**Putative ABC transporter periplasmic-binding protein YcjN (ycjN), Escherichia coli**

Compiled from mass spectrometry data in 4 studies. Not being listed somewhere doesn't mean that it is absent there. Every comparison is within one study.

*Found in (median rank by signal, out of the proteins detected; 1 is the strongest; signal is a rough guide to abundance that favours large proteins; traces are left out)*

- cultured cells — rank 1600 of 2700 (2 studies)

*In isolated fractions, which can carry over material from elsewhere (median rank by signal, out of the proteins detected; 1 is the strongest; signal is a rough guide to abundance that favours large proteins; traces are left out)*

- cultured cells, membrane vesicles, gradient fraction 4 — rank 580 of 2000 (1 study)

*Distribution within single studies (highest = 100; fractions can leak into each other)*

- fractions of cultured cells: membrane vesicles, gradient fraction 4 100, membrane vesicles, gradient fraction 3 92, membrane vesicles, gradient fraction 2 92, membrane vesicles, gradient fraction 5 85, down to membrane vesicles 47

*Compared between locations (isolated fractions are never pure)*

- Tris/Triton X-100-soluble fraction vs Tris-soluble fraction — Escherichia coli K-12 MG1655 cells grown in LB to early stationary phase — quantified only in Triton-soluble (n=3)